Title: Uncharacterized protein (PF3D7_0515400) in Plasmodium falciparum

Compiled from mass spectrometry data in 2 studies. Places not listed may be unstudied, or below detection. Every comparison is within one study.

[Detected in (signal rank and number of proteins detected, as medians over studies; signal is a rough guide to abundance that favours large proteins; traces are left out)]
- cultured cells: no. 2200 of 4100 (1 study)

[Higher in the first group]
- Plasmodium falciparum parasites in cultured human red blood cells, whole cell lysate; GID2 knockout vs wild type: 2.4-fold (n=5)

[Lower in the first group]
- Plasmodium falciparum gametocytes in cultured human red blood cells; GD1 knockout vs wild type, day 3: 1.9-fold (n=5)
- Plasmodium falciparum gametocytes in cultured human red blood cells; GD1 knockout vs wild type, day 5: 1.6-fold (n=5)
- Plasmodium falciparum IGP2 gametocytes in cultured human red blood cells; DPL deletion vs wild type, day 6: 1.6-fold (n=4)

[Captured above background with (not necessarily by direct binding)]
- streptavidin pull-downs from Plasmodium falciparum PfPhIL1-BirA-GFP blood-stage parasites vs streptavidin pull-downs from Plasmodium falciparum 3D7 blood-stage parasites; PhIL1-BirA-GFP with biotin vs wild-type 3D7 with biotin: 7.3-fold (n=2)